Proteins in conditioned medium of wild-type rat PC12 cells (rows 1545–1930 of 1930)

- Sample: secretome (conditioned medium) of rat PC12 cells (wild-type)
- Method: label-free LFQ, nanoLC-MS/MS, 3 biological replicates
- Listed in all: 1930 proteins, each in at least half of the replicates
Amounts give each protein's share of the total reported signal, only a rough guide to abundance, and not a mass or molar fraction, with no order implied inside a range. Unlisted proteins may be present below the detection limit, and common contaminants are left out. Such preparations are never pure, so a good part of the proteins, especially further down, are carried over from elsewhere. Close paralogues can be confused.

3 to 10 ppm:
AP2-associated protein kinase 1 (Aak1) [P0C1X8]; L-aminoadipate-semialdehyde dehydrogenase-phosphopantetheinyl transferase (Aasdhppt) [B2RYJ4]; ATP-binding cassette sub-family B member 6 (Abcb6) [O70595]; Adenylate cyclase type 3 (Adcy3) [P21932]; Adenylate cyclase type 6 (Adcy6) [Q03343]; Adipose-secreted signaling protein (Adissp) [Q4KM45]; Activity-dependent neuroprotector homeobox protein (Adnp) [Q9JKL8]; Manganese-dependent ADP-ribose/CDP-alcohol diphosphatase (Adprm) [Q5M886]; Adenylate kinase 2, mitochondrial (Ak2) [P29410]; A-kinase anchor protein 8 (Akap8) [Q63014]; RAC-beta serine/threonine-protein kinase (Akt2) [P47197].
AKT-interacting protein (Aktip) [Q5FVH4]; Alpha-ketoglutarate-dependent dioxygenase alkB homolog 3 (Alkbh3) [Q5XIC8]; RNA demethylase ALKBH5 (Alkbh5) [D3ZKD3]; Amphiphysin (Amph) [O08838]; Archaemetzincin-2 (Amz2) [Q400C7]; tRNA endonuclease ANKZF1 (Ankzf1) [Q66H85]; AP-3 complex subunit mu-2 (Ap3m2) [P53678]; ADP-ribosylation factor GTPase-activating protein 1 (Arfgap1) [Q62848]; Rho GTPase-activating protein 35 (Arhgap35) [P81128]; Rho guanine nucleotide exchange factor 28 (Arhgef28) [P0C6P5]; Arylsulfatase B (Arsb) [P50430].
Arsenite methyltransferase (As3mt) [Q8VHT6]; Arf-GAP with SH3 domain, ANK repeat and PH domain-containing protein 1 (Asap1) [Q1AAU6]; Argininosuccinate synthase (Ass1) [P09034]; Ubiquitin-like modifier-activating enzyme ATG7 (Atg7) [Q641Y5]; Sodium/potassium-transporting ATPase subunit alpha-3 (Atp1a3) [P06687]; Plasma membrane calcium-transporting ATPase 3 (Atp2b3) [Q64568]; ATPase inhibitor, mitochondrial (Atp5if1) [Q03344]; UDP-GlcNAc:betaGal beta-1,3-N-acetylglucosaminyltransferase 7 (B3gnt7) [Q66H69]; Branched-chain-amino-acid aminotransferase, mitochondrial (Bcat2) [O35854]; Bone morphogenetic protein 3 (Bmp3) [P49002]; Bromodomain-containing protein 2 (Brd2) [Q6MGA9].
Protein BUD31 homolog (Bud31) [O70454]; Bystin (Bysl) [Q80WL2]; Cell adhesion molecule 4 (Cadm4) [Q1WIM1]; Calcium-binding and coiled-coil domain-containing protein 1 (Calcoco1) [Q66HR5]; Coiled-coil domain-containing protein 43 (Ccdc43) [Q5BK07]; PAT complex subunit CCDC47 (Ccdc47) [Q5U2X6]; Calicin (Ccin) [Q5XI58]; CD2-associated protein (Cd2ap) [F1LRS8]; Parafibromin (Cdc73) [Q4V8C8]; Liver carboxylesterase B-1 (Ces1f/Ces1e) [Q63010]; Putative glutathione-specific gamma-glutamylcyclotransferase 2 (Chac2) [Q641Z5].
Choline kinase alpha (Chka) [Q01134]; Charged multivesicular body protein 5 (Chmp5) [Q4QQV8]; Cytosolic iron-sulfur assembly component 3 (Ciao3) [Q5BK18]; CLIP-associating protein 2 (Clasp2) [Q99JD4]; Cap-specific mRNA (nucleoside-2'-O-)-methyltransferase 1 (Cmtr1) [Q5U2Z5]; Calponin-3 (Cnn3) [P37397]; CCR4-NOT transcription complex subunit 10 (Cnot10) [Q5XIA4]; Collagen alpha-1(I) chain (Col1a1) [P02454]; Collagen alpha-2(I) chain (Col1a2) [P02466]; Coronin-1A (Coro1a) [Q91ZN1]; Copine-7 (Cpne7) [H1UBN0].
Carbamoyl-phosphate synthase [ammonia], mitochondrial (Cps1) [P07756]; Cleavage and polyadenylation specificity factor subunit 7 (Cpsf7) [Q5XI29]; Carnitine O-palmitoyltransferase 1, liver isoform (Cpt1a) [P32198]; Quinone oxidoreductase (Cryz) [Q6AYT0]; Di-N-acetylchitobiase (Ctbs) [Q01460]; Spliceosome-associated protein CWC27 homolog (Cwc27) [Q5XIB2]; Cytochrome c, somatic (Cycs) [P62898]; Cytohesin-3 (Cyth3) [P97696]; Disabled homolog 2-interacting protein (Dab2ip) [Q6P730]; DDB1- and CUL4-associated factor 11 (Dcaf11) [Q5M9G8]; Dolichyl-diphosphooligosaccharide--protein glycosyltransferase 48 kDa subunit (Ddost) [Q641Y0].
Probable ATP-dependent RNA helicase DDX4 (Ddx4) [Q64060]; Deoxyhypusine synthase (Dhps) [Q6AY53]; Protein diaphanous homolog 3 (Diaph3) [F1LVW7]; Disks large-associated protein 4 (Dlgap4) [P97839]; DnaJ homolog subfamily C member 2 (Dnajc2) [Q7TQ20]; Dedicator of cytokinesis protein 9 (Dock9) [Q63603]; A-type potassium channel modulatory protein DPP6 (Dpp6) [P46101]; Dr1-associated corepressor (Drap1) [A0JPP1]; Dymeclin (Dym) [B4F766]; Enoyl-CoA delta isomerase 1, mitochondrial (Eci1) [P23965]; Endothelial differentiation-related factor 1 (Edf1) [P69736].
Probable RNA-binding protein EIF1AD (Eif1ad) [Q5RKI6]; Interferon-induced, double-stranded RNA-activated protein kinase (Eif2ak2) [Q63184]; ELAV-like protein 2 (Elavl2) [Q8CH84]; ER membrane protein complex subunit 10 (Emc10) [Q6AYH6]; Echinoderm microtubule-associated protein-like 5 (Eml5) [Q6ED65]; Enolase-phosphatase E1 (Enoph1) [Q5PPH0]; Band 4.1-like protein 5 (Epb41l5) [Q5FVG2]; Receptor tyrosine-protein kinase erbB-2 (Erbb2) [P06494]; 3'-5' exoribonuclease 1 (Eri1) [Q5FVR4]; Ena/VASP-like protein (Evl) [O08719]; Exocyst complex component 8 (Exoc8) [O54924].
Fatty acid-binding protein, heart (Fabp3) [P07483]; Oxaloacetate tautomerase Fahd2a, mitochondrial (Fahd2a) [B2RYW9]; F-box only protein 30 (Fbxo30) [Q5XI67]; Pre-mRNA 3'-end-processing factor FIP1 (Fip1l1) [Q5U317]; Formin-binding protein 1 (Fnbp1) [Q8R511]; FXYD domain-containing ion transport regulator 6 (Fxyd6) [Q91XV6]; Cyclin-G-associated kinase (Gak) [P97874]; Galactose mutarotase (Galm) [Q66HG4]; Galactose-1-phosphate uridylyltransferase (Galt) [P43424]; Guanylate-binding protein 2 (Gbp2) [Q63663]; ADP-ribosylation factor-binding protein GGA3 (Gga3) [A0A0G2JV04].
Glycosyltransferase 8 domain-containing protein 1 (Glt8d1) [Q6AYF6]; Cytokine-like nuclear factor N-PAC (Glyr1) [Q5RKH0]; Guanine nucleotide-binding protein subunit alpha-13 (Gna13) [Q6Q7Y5]; Golgi phosphoprotein 3 (Golph3) [Q9ERE4]; Phospholipid hydroperoxide glutathione peroxidase (Gpx4) [P36970]; G protein-coupled receptor kinase 3 (Grk3) [P26819]; Transcription initiation factor IIB (Gtf2b) [P62916]; General transcription factor II-I (Gtf2i) [Q5U2Y1]; GTP-binding protein 4 (Gtpbp4) [Q99P77]; Beta-glucuronidase (Gusb) [P06760]; Trifunctional enzyme subunit beta, mitochondrial (Hadhb) [Q60587].
Histone acetyltransferase type B catalytic subunit (Hat1) [Q5M939]; Adenosine 5'-monophosphoramidase HINT3 (Hint3) [Q8K3P7]; Hippocalcin-like protein 1 (Hpcal1) [P62749]; GTPase HRas (Hras) [P20171]; Estradiol 17-beta-dehydrogenase 11 (Hsd17b11) [Q6AYS8]; Islet cell autoantigen 1 (Ica1) [Q63054]; Intercellular adhesion molecule 1 (Icam1) [Q00238]; Isopentenyl-diphosphate Delta-isomerase 1 (Idi1) [O35760]; Inositol monophosphatase 2 (Impa2) [Q8CIN7]; Phosphatidylinositol 3,4,5-trisphosphate 5-phosphatase 2 (Inppl1) [Q9WVR3]; Pre-mRNA-splicing factor ISY1 homolog (Isy1) [Q6AYB3].
Inositol 1,4,5-trisphosphate-gated calcium channel ITPR3 (Itpr3) [Q63269]; Kinesin-like protein KIF2A (Kif2a) [Q9WV63]; Kinesin heavy chain isoform 5C (Kif5c) [P56536]; Ragulator complex protein LAMTOR3 (Lamtor3) [Q5U204]; Delta(14)-sterol reductase LBR (Lbr) [O08984]; Galectin-9 (Lgals9) [P97840]; Phospholysine phosphohistidine inorganic pyrophosphate phosphatase (Lhpp) [Q5I0D5]; Protein lin-7 homolog C (Lin7c) [Q792I0]; Alpha-2-macroglobulin receptor-associated protein (Lrpap1) [Q99068]; Volume-regulated anion channel subunit LRRC8C (Lrrc8c) [Q498T9]; Cell growth-regulating nucleolar protein (Lyar) [Q6AYK5].
Acyl-protein thioesterase 2 (Lypla2) [Q9QYL8]; ADP-ribose glycohydrolase MACROD1 (Macrod1) [Q8K4G6]; MAP kinase-activating death domain protein (Madd) [O08873]; Repressor of RNA polymerase III transcription MAF1 homolog (Maf1) [Q5XIH0]; Melanoma-associated antigen D1 (Maged1) [Q9ES73]; Amine oxidase [flavin-containing] A (Maoa) [P21396]; Microtubule-associated protein 1A (Map1a) [P34926]; Microtubule-associated serine/threonine-protein kinase 1 (Mast1) [Q810W7]; Mitochondrial antiviral-signaling protein (Mavs) [Q66HG9]; Mapk-regulated corepressor-interacting protein 1 (Mcrip1) [B0BN72]; Methyltransferase-like 26 (Mettl26) [Q497C3].
Alpha-1,6-mannosyl-glycoprotein 2-beta-N-acetylglucosaminyltransferase (Mgat2) [Q09326]; MIT domain-containing protein 1 (Mitd1) [Q5I0J5]; MORN repeat-containing protein 4 (Morn4) [Q5BJS9]; Metastasis-associated protein MTA1 (Mta1) [Q62599]; Phosphatidylinositol-3,5-bisphosphate 3-phosphatase MTMR3 (Mtmr3) [Q5PQT2]; Myotrophin (Mtpn) [P62775]; Microtubule-associated tumor suppressor 1 homolog (Mtus1) [Q6IMY1]; Mevalonate kinase (Mvk) [P17256]; Unconventional myosin-IXb (Myo9b) [Q63358]; Arylamine N-acetyltransferase 1 (Nat1/Nat2) [P50297]; Neurocalcin-delta (Ncald) [Q5PQN0].
NADH-ubiquinone oxidoreductase 75 kDa subunit, mitochondrial (Ndufs1) [Q66HF1]; Merlin (Nf2) [Q63648]; Protein Niban 1 (Niban1) [Q9ESN0]; 60S ribosome subunit biogenesis protein NIP7 homolog (Nip7) [Q9WV50]; Neuroligin-3 (Nlgn3) [Q62889]; Nucleolar protein 3 (Nol3) [Q62881]; Death domain-containing membrane protein NRADD (Nradd) [Q8K5A9]; Cytosolic Fe-S cluster assembly factor NUBP1 (Nubp1) [Q5I0L4]; Cytosolic Fe-S cluster assembly factor NUBP2 (Nubp2) [Q68FS1]; Nucleobindin-2 (Nucb2) [Q9JI85]; Nuclear pore complex protein Nup107 (Nup107) [P52590].
Nuclear pore complex protein Nup88 (Nup88) [O08658]; 2-oxoglutarate dehydrogenase complex component E1 (Ogdh) [Q5XI78]; Oxysterol-binding protein-related protein 1 (Osbpl1a) [Q8K4M9]; P2X purinoceptor 2 (P2rx2) [P49653]; Proton-activated chloride channel (Pacc1) [Q66H28]; Paralemmin-1 (Palm) [Q920Q0]; Protocadherin alpha-4 (Pcdha4) [Q767I8]; Phosducin-like protein 3 (Pdcl3) [Q4KLJ8]; 2',5'-phosphodiesterase 12 (Pde12) [Q6AXQ5]; Pyruvate dehydrogenase E1 component subunit alpha, somatic form, mitochondrial (Pdha1) [P26284]; 3-phosphoinositide-dependent protein kinase 1 (Pdpk1) [O55173].
Pescadillo homolog (Pes1) [Q3B8N8]; Serine/threonine-protein phosphatase PGAM5, mitochondrial (Pgam5) [Q562B5]; Membrane-associated progesterone receptor component 2 (Pgrmc2) [Q5XIU9]; Phosphorylated adapter RNA export protein (Phax) [Q63068]; D-3-phosphoglycerate dehydrogenase (Phgdh) [O08651]; Phosphatidylinositol 4-kinase type 2-alpha (Pi4k2a) [Q99M64]; PRKCA-binding protein (Pick1) [Q9EP80]; PIH1 domain-containing protein 1 (Pih1d1) [Q4V7F5]; Phosphatidylinositol 3-kinase catalytic subunit type 3 (Pik3c3) [O88763]; Phosphatidylinositol 4,5-bisphosphate 3-kinase catalytic subunit beta isoform (Pik3cb) [Q9Z1L0]; Phosphatidylinositol 5-phosphate 4-kinase type-2 beta (Pip4k2b) [O88377].
Serine/threonine-protein kinase N1 (Pkn1) [Q63433]; Lysosomal phospholipase A and acyltransferase (Pla2g15) [Q675A5]; 85/88 kDa calcium-independent phospholipase A2 (Pla2g6) [P97570]; Tissue-type plasminogen activator (Plat) [P19637]; 1-phosphatidylinositol 4,5-bisphosphate phosphodiesterase gamma-1 (Plcg1) [P10686]; 5'-3' exonuclease PLD3 (Pld3) [Q5FVH2]; GDP-fucose protein O-fucosyltransferase 1 (Pofut1) [Q6EV70]; DNA polymerase alpha catalytic subunit (Pola1) [O89042]; DNA polymerase beta (Polb) [P06766]; DNA polymerase delta subunit 2 (Pold2) [Q6AXY4]; DNA-directed RNA polymerase II subunit RPB7 (Polr2g) [P62489].
NADPH--cytochrome P450 reductase (Por) [P00388]; E3 ubiquitin-protein ligase PPP1R11 (Ppp1r11) [Q6MFY6]; Protein phosphatase 1 regulatory subunit 14B (Ppp1r14b) [Q8K3F3]; Serine/threonine-protein phosphatase 2A 55 kDa regulatory subunit B delta isoform (Ppp2r2d) [P56932]; Serine/threonine-protein phosphatase 2A 56 kDa regulatory subunit beta isoform (Ppp2r5b) [Q80W83]; Serine/threonine-protein phosphatase 2B catalytic subunit beta isoform (Ppp3cb) [P20651]; Protein kinase C delta type (Prkcd) [P09215]; Protein kinase C epsilon type (Prkce) [P09216]; Protein kinase C iota type (Prkci) [F1M7Y5]; Protein arginine N-methyltransferase 3 (Prmt3) [O70467]; Exopolyphosphatase PRUNE1 (Prune1) [Q6AYG3].
Protein prune homolog 2 (Prune2) [Q5BJR4]; Prostamide/prostaglandin F synthase (Prxl2b) [D3ZVR7]; Polypyrimidine tract-binding protein 3 (Ptbp3) [Q9Z118]; Tyrosine-protein phosphatase non-receptor type 9 (Ptpn9) [Q641Z2]; Receptor-type tyrosine-protein phosphatase N2 (Ptprn2) [Q63475]; 6-pyruvoyl tetrahydrobiopterin synthase (Pts) [P27213]; PX domain-containing protein kinase-like protein (Pxk) [Q4FZZ1]; UPF0235 protein C15orf40 homolog (Q505I4); Ras-related protein Rab-13 (Rab13) [P35286]; Ras-related protein Rab-4A (Rab4a) [P05714]; Geranylgeranyl transferase type-2 subunit beta (Rabggtb) [Q08603].
DNA repair protein RAD50 (Rad50) [Q9JIL8]; RalA-binding protein 1 (Ralbp1) [Q62796]; Ras-related protein Rap-2b (Rap2b) [P61227]; Ras GTPase-activating protein 2 (Rasa2) [Q63713]; RNA-binding protein 5 (Rbm5) [B2GV05]; RNA-binding motif protein, X chromosome (Rbmx) [Q4V898]; Rho-related GTP-binding protein RhoB (Rhob) [P62747]; 2-iminobutanoate/2-iminopropanoate deaminase (Rida) [P52759]; Rho family-interacting cell polarization regulator 1 (Ripor1) [Q4FZU8]; E3 ubiquitin-protein ligase RNF114 (Rnf114) [Q6J2U6]; E3 ubiquitin-protein ligase BRE1B (Rnf40) [Q8CJB9].
Protein rogdi homolog (Rogdi) [Q4V7D2]; Dolichyl-diphosphooligosaccharide--protein glycosyltransferase subunit 2 (Rpn2) [P25235]; Protein RUFY3 (Rufy3) [Q5FVJ0]; Protein S100-A4 (S100a4) [P05942]; Protein strawberry notch homolog 1 (Sbno1) [Q5BJL5]; Secretory carrier-associated membrane protein 5 (Scamp5) [Q9JKE3]; Sterol carrier protein 2 (Scp2) [P11915]; SH3 and multiple ankyrin repeat domains protein 3 (Shank3) [Q9JLU4]; Solute carrier family 12 member 4 (Slc12a4) [Q63632]; Solute carrier family 12 member 9 (Slc12a9) [Q66HR0]; Proton-coupled zinc antiporter SLC30A1 (Slc30a1) [Q62720].
Mothers against decapentaplegic homolog 2 (Smad2/Smad3) [O70436]; SWI/SNF-related matrix-associated actin-dependent regulator of chromatin subfamily D member 2 (Smarcd2) [O54772]; Vacuolar-sorting protein SNF8 (Snf8) [Q5RK19]; Sorting nexin-17 (Snx17) [Q6AYS6]; Transcription factor Sp1 (Sp1) [Q01714]; SPRY domain-containing protein 7 (Spryd7) [Q5M7T2]; Signal recognition particle subunit SRP54 (Srp54) [Q6AYB5]; Serine racemase (Srr) [Q76EQ0]; SCO-spondin (Sspo) [Q700K0]; Translocon-associated protein subunit alpha (Ssr1) [Q7TPJ0]; Translocon-associated protein subunit delta (Ssr4) [Q07984].
Signal transducing adapter molecule 2 (Stam2) [Q5XHY7]; Serine/threonine-protein kinase 3 (Stk3) [O54748]; CST complex subunit STN1 (Stn1) [Q6AYD2]; Syntaxin-1B (Stx1b) [P61265]; Syntaxin-7 (Stx7) [O70257]; Succinate--CoA ligase [ADP/GDP-forming] subunit alpha, mitochondrial (Suclg1) [P13086]; Small ubiquitin-related modifier 3 (Sumo3) [Q5XIF4]; Synaptic vesicle glycoprotein 2A (Sv2a) [Q02563]; Synaptotagmin-5 (Syt5) [P47861]; Tubulin-specific chaperone E (Tbce) [Q5FVQ9]; Telomeric repeat-binding factor 2-interacting protein 1 (Terf2ip) [Q5EAN7].
Threonine synthase-like 2 (Thnsl2) [Q5M7T9]; Transmembrane 9 superfamily member 4 (Tm9sf4) [Q4KLL4]; Tropomodulin-2 (Tmod2) [P70566]; Mitochondrial import receptor subunit TOM70 (Tomm70) [Q75Q39]; Tropomyosin alpha-1 chain (Tpm1) [P04692]; Trafficking protein particle complex subunit 1 (Trappc1) [Q2KMM2]; Trafficking protein particle complex subunit 13 (Trappc13) [Q5M887]; Trafficking protein particle complex subunit 2-like protein (Trappc2l) [B2RYU6]; Triple functional domain protein (Trio) [F1M0Z1]; Pachytene checkpoint protein 2 homolog (Trip13) [Q5XHZ9]; tRNA methyltransferase 10 homolog A (Trmt10a) [Q4KLI2].
Tetratricopeptide repeat protein 9C (Ttc9c) [Q6P5P3]; Tubulin--tyrosine ligase (Ttl) [Q9QXJ0]; Thioredoxin domain-containing protein 9 (Txndc9) [Q8K581]; NEDD8-conjugating enzyme UBE2F (Ube2f) [Q5U203]; Ubiquitin-conjugating enzyme E2 G1 (Ube2g1) [P62255]; UBX domain-containing protein 4 (Ubxn4) [Q5HZY0]; Uridine-cytidine kinase 2 (Uck2) [Q9QYG8]; Cytochrome b-c1 complex subunit 2, mitochondrial (Uqcrc2) [P32551]; U3 small nucleolar RNA-associated protein 15 homolog (Utp15) [A2RRU3]; U3 small nucleolar RNA-associated protein 25 homolog (Utp25) [Q5M9G7]; Vesicle-associated membrane protein 3 (Vamp3) [P63025].
Vacuolar protein-sorting-associated protein 25 (Vps25) [P0C0A1]; Vacuolar protein-sorting-associated protein 36 (Vps36) [P0C0A2]; Syndetin (Vps50) [F1LSG8]; WW domain-binding protein 11 (Wbp11) [Q5PQQ2]; WD repeat-containing protein 18 (Wdr18) [Q499N3]; WD repeat-containing protein 26 (Wdr26) [F1LTR1]; WD repeat-containing protein 91 (Wdr91) [B2RYI0]; Protein Wnt-5a (Wnt5a) [Q9QXQ7]; DNA repair protein XRCC1 (Xrcc1) [Q9ESZ0]; Xylulose kinase (Xylb) [Q3MIF4]; Xylosyltransferase 1 (Xylt1) [Q9EPI1].
Y-box-binding protein 3 (Ybx3) [Q62764]; Zinc finger CCCH domain-containing protein 14 (Zc3h14) [Q7TMD5]; Zinc finger CCCH domain-containing protein 18 (Zc3h18) [Q6TQE1]; Zinc finger protein 830 (Znf830) [Q3MHS2]; Centromere/kinetochore protein zw10 homolog (Zw10) [Q4V8C2].

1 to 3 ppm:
Long-chain-fatty-acid--CoA ligase 5 (Acsl5) [O88813]; A-kinase anchor protein 1, mitochondrial (Akap1) [O88884]; RAC-alpha serine/threonine-protein kinase (Akt1) [P47196]; Aldehyde dehydrogenase, mitochondrial (Aldh2) [P11884]; Activating signal cointegrator 1 complex subunit 3 (Ascc3) [F1LPQ2]; Plasma membrane calcium-transporting ATPase 2 (Atp2b2) [P11506]; ATP synthase F(0) complex subunit f, mitochondrial (Atp5mf) [D3ZAF6]; Protein CASC3 (Casc3) [Q8K3X0]; Cyclin-dependent kinase 11B (Cdk11b) [P46892]; CDK5 regulatory subunit-associated protein 3 (Cdk5rap3) [Q9JLH7]; H(+)/Cl(-) exchange transporter 3 (Clcn3) [P51792]; Metal transporter CNNM2 (Cnnm2) [Q5U2P1]; CCR4-NOT transcription complex subunit 9 (Cnot9) [Q5PQL2]; Protein disulfide isomerase Creld2 (Creld2) [Q4G063]; Ubiquitin carboxyl-terminal hydrolase CYLD (Cyld) [Q66H62]; Egl nine homolog 1 (Egln1) [P59722]; Bifunctional epoxide hydrolase 2 (Ephx2) [P80299]; ESF1 homolog (Esf1) [Q76MT4]; Exocyst complex component 6 (Exoc6) [O54923]; Glutathione hydrolase 7 (Ggt7) [Q99MZ4]; Glutaminase kidney isoform, mitochondrial (Gls) [P13264]; Glycerol-3-phosphate dehydrogenase, mitochondrial (Gpd2) [P35571]; Glutathione peroxidase 3 (Gpx3/Gpx6) [P23764]; GRIP1-associated protein 1 (Gripap1) [Q9JHZ4]; Histone deacetylase 3 (Hdac3) [Q6P6W3]; Protein HEXIM1 (Hexim1) [Q5M9G1]; Immunoglobulin-binding protein 1 (Igbp1) [O08836]; MICOS complex subunit Mic60 (Immt) [Q3KR86].
Integrator complex subunit 12 (Ints12) [Q68FR3]; Ketohexokinase (Khk) [Q02974]; Kinesin light chain 4 (Klc4) [Q5PQM2]; Dual specificity mitogen-activated protein kinase kinase 2 (Map2k2) [P36506]; Microfibril-associated glycoprotein 3 (Mfap3/Mfap3l) [Q6AYF7]; Target of rapamycin complex subunit LST8 (Mlst8) [Q9Z2K5]; Multiple PDZ domain protein (Mpdz) [O55164]; N-alpha-acetyltransferase 35, NatC auxiliary subunit (Naa35) [Q6DKG0]; Nuclear autoantigenic sperm protein (Nasp) [Q66HD3]; ATP-dependent (S)-NAD(P)H-hydrate dehydratase (Naxd) [D4AAT7]; Neurofilament light polypeptide (Nefl) [P19527]; Neudesin (Nenf) [Q6IUR5]; 5'-nucleotidase domain-containing protein 2 (Nt5dc2) [Q6Q0N3]; Nuclear pore complex protein Nup155 (Nup155) [P37199]; Oxidation resistance protein 1 (Oxr1) [Q4V8B0]; Protocadherin-8 (Pcdh8) [D3ZE55]; Phosphatidylinositol 3-kinase regulatory subunit alpha (Pik3r1) [Q63787]; POU domain, class 2, transcription factor 1 (Pou2f1/Pou2f3) [P31503]; Protein phosphatase 1H (Ppm1h) [Q5M821]; Pre-mRNA-splicing factor 38B (Prpf38b) [Q6AXY7]; Protein-tyrosine kinase 2-beta (Ptk2b) [P70600]; Tyrosine-protein phosphatase non-receptor type 2 (Ptpn2) [P35233]; UPF0598 protein C8orf82 homolog (Q642A4); Rab GTPase-binding effector protein 2 (Rabep2) [Q62835]; Ral GTPase-activating protein subunit alpha-1 (Ralgapa1) [O55007]; RNA-binding protein 10 (Rbm10) [P70501]; Replication factor C subunit 2 (Rfc2) [Q641W4]; E3 ubiquitin-protein ligase RNF123 (Rnf123) [D3ZXK7].
Neuroendocrine protein 7B2 (Scg5) [P27682]; UBL fusion protein SDE2 (Sde2) [Q5BJN8]; Semaphorin-6B (Sema6b) [O70141]; Leukocyte elastase inhibitor A (Serpinb1a) [Q4G075]; Sideroflexin-1 (Sfxn1) [Q63965]; SH3-containing GRB2-like protein 3-interacting protein 1 (Sgip1) [P0DJJ3]; Sulfate transporter (Slc26a2) [O70531]; Sodium- and chloride-dependent creatine transporter 1 (Slc6a8) [P28570]; Sodium- and chloride-dependent glycine transporter 1 (Slc6a9) [P28572]; Large neutral amino acids transporter small subunit 2 (Slc7a8) [Q9WVR6]; Syntaxin-2 (Stx2) [P50279]; Transducin beta-like protein 3 (Tbl3) [Q5U2W5]; THO complex subunit 5 homolog (Thoc5) [Q68FX7]; Transmembrane protein 43 (Tmem43) [Q5XIP9]; Thioredoxin domain-containing protein 12 (Txndc12) [Q498E0]; Ubiquitin carboxyl-terminal hydrolase 11 (Usp11) [Q5D006]; Vacuolar protein sorting-associated protein 28 homolog (Vps28) [B5DEN9]; Vacuolar protein sorting-associated protein 33A (Vps33a) [Q63615]; Vesicle transport through interaction with t-SNAREs homolog 1B (Vti1b) [P58200]; WD repeat-containing protein 44 (Wdr44) [Q9R037].

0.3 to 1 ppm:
CUGBP Elav-like family member 1 (Celf1) [Q4QQT3]; Elongin-A (Eloa) [Q63187]; G protein-coupled receptor kinase 5 (Grk5) [Q62833]; KxDL motif-containing protein 1 (Kxd1) [Q5M853]; 2'-5'-oligoadenylate synthase 1A (Oas1a) [Q05961]; Protein OSCP1 (Oscp1) [Q4QQS3]; Procollagen-lysine,2-oxoglutarate 5-dioxygenase 2 (Plod2) [Q811A3]; Mitochondrial 2-oxoglutarate/malate carrier protein (Slc25a11) [P97700].